Methyl 4-aminobutyrate

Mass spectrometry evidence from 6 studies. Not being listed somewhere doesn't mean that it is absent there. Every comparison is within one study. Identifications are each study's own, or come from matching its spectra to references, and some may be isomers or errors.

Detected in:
feces (Homo sapiens)  2 studies
larva (Danio rerio)  1 study
blood serum (Homo sapiens)  1 study
lung tumor-derived cell lines (Mus musculus)  1 study

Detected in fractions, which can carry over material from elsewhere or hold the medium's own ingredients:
culture medium (Mus musculus)  1 study